Title: Sec14l4 (SEC14-like protein 4) in Mus musculus [Q8R0F9]

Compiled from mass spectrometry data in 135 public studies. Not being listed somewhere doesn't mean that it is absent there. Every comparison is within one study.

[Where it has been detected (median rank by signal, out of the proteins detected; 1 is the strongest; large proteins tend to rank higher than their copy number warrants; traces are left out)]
lacrimal gland; rank 160 of 1500 (1 study)
liver; rank 490 of 4500 (97 studies, middle half 420 to 680)
primary hepatocytes; rank 790 of 4900 (2 studies, 490 to 1100)
alveolar type 2 cells; rank 800 of 3700 (1 study)
hepatocytes; rank 1100 of 5300 (4 studies, 580 to 2400)
type II pneumocytes; rank 700 of 1600 (1 study)
lung; rank 1500 of 5800 (17 studies, middle half 1300 to 1600)
pancreas; rank 1900 of 7400 (2 studies, 1700 to 2000)
paw skin; rank 1900 of 6900 (2 studies, 1700 to 2100)
gastric epithelial cells; rank 1700 of 4400 (1 study)
stomach; rank 2400 of 7400 (2 studies, 2300 to 2500)
brown adipose tissue; rank 2700 of 6000 (4 studies, 2500 to 3000)
submandibular gland; rank 2200 of 3600 (1 study)
skin; rank 2800 of 5400 (2 studies, 1100 to 4500)
subcutaneous adipose tissue; rank 3600 of 8700 (1 study)
mini-oocytes; rank 3000 of 6000 (1 study)
visceral adipose tissue; rank 3900 of 8700 (1 study)
sublingual gland; rank 2600 of 3900 (1 study)
lung tumor; rank 3500 of 5500 (1 study)
brain endothelial cells; rank 4100 of 7200 (1 study)

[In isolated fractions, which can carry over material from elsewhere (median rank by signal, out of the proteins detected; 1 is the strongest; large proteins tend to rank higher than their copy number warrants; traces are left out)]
liver, post-nuclear supernatant; rank 120 of 3800 (1 study)
liver, cytoplasm; rank 440 of 6600 (1 study)
liver, membranes; rank 470 of 3500 (1 study)
liver, nuclear extract; rank 800 of 6500 (1 study)
primary hepatocytes, culture medium; rank 660 of 2900 (1 study)
liver, mitochondria; rank 600 of 2200 (1 study)
lung, extracellular vesicles; rank 880 of 3600 (1 study)
lung, nuclear extract; rank 1500 of 7400 (1 study)

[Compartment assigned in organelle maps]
cytoplasm; liver

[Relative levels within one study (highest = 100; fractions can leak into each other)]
liver 100, brain 6, kidney 4
liver 100, kidney 10, brain 10
liver 100, lung 39, stomach 22, gonadal adipose tissue 4, down to subcutaneous white adipose tissue 4
paw skin 100

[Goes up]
liver of male C57BL/6 mice | NPLC0393 vs no NPLC0393, both with CCl4 | 1.3× (n=3)
liver of C57BL/6J mice | 4 weeks vs 1 week of age | 2.5× (n=10)
primary hepatocytes isolated from liver of adult male C57BL/6NTac mice and 2D-cultured vs liver of adult male C57BL/6NTac mice | 24 h 2D culture of primary hepatocytes vs whole liver | 1.6× (n=8)
subcutaneous white adipose tissue of male C57BL/6J mice | cold (5 °C) vs thermoneutral (30 °C), 3 weeks | 2.3× (n=5)

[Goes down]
interscapular brown adipose tissue of mice | high-fat diet vs normal chow diet | 1.8× (n=4)
brown adipose tissue of adult male C57BL/6J mice | diet-induced obesity (high-fat diet) vs normal chow control | 1.8× (n=6)
mitochondria isolated from liver of adult C3H/HeJ mice | DEN-induced tumor vs saline-treated liver | 6.5× (n=8)
mitochondria isolated from liver of adult C3H/HeJ mice | DEN-induced tumor vs nontumor tissue of DEN-treated mice | 3.2× (n=9)
liver of male C57BL/6 mice | CCl4 vs olive oil control | 1.5× (n=3)
ultrapure mitochondria isolated from liver of adult male C57BL/6N mice on a chow diet | IMT vs vehicle, both on a chow diet | 2.5× (n=3)
ultrapure mitochondria isolated from liver of adult male C57BL/6N mice on a high-fat diet | IMT vs vehicle, both on a high-fat diet | 2.5× (n=3)
livers of adult female mice after 24 h fasting | hepatocyte Tsc1 knockout with RagA GTP vs wild type | 1.4× (n=4)
liver of mice | advanced NASH (fibrotic) vs normal | 1.7× (n=8)
liver of mice | liver-specific Lonp1 knockout vs wild type | 3.4× (n=3)
lung tissue of mice | bleomycin-induced fibrosis at day 28 vs healthy day 0 | 1.7× (n=4)
lung of adult C57BL/6J mice | bleomycin (21 days) vs PBS, in wild type | 1.5× (n=3)
back skin of adult mice | imiquimod with vehicle gel vs vehicle gel only | 6.7× (n=6)
testis of 21-month-old male C57BL/6J mice | young plasma sEV injection vs PBS injection | 1.6× (n=4)

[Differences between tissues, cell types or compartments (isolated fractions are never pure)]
Mus musculus | kidney vs brain | 1.7× lower (n=2)
Mus musculus nuclear extract | kidney vs liver, ZT4 | quantified only in Liver ZT4 (n=3)
Mus musculus nuclear extract | kidney vs liver, ZT7 | quantified only in Liver ZT7 (n=3)
Mus musculus nuclear extract | kidney vs liver, ZT10 | quantified only in Liver ZT10 (n=3)
Mus musculus | liver vs brain | 15× higher (n=2)
Mus musculus | liver vs brain | 9.9× higher (n=2)
Mus musculus membranes | lung vs liver | 12× lower (n=3)
Mus musculus nuclear extract | lung vs liver, ZT7 | 1.5× lower (n=3)
Mus musculus nuclear extract | lung vs liver, ZT10 | 6.9× lower (n=3)